## Trypanosoma cruzi TCDM_03159 (Growth arrest-specific protein 8 domain-containing protein)

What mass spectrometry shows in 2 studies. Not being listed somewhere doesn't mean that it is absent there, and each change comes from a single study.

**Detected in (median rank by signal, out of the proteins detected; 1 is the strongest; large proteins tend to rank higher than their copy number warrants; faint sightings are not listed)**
- cultured cells (Trypanosoma cruzi with Rattus norvegicus) — rank 1100 of 3100 (1 study)
- cultured cells — rank 1500 of 3400 (2 studies, 1100 to 1900)

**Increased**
- metacyclic trypomastigotes vs epimastigotes [Trypanosoma cruzi Sylvio X10 metacyclic trypomastigotes purified from culture vs Trypanosoma cruzi Sylvio X10 epimastigotes from axenic culture]: 2.6× (n=4)
- cell-derived trypomastigotes vs epimastigotes [Trypanosoma cruzi Sylvio X10 cell culture-derived trypomastigotes from infected H9-C2 cardiomyocyte cultures vs Trypanosoma cruzi Sylvio X10 epimastigotes from axenic culture]: 2× (n=4)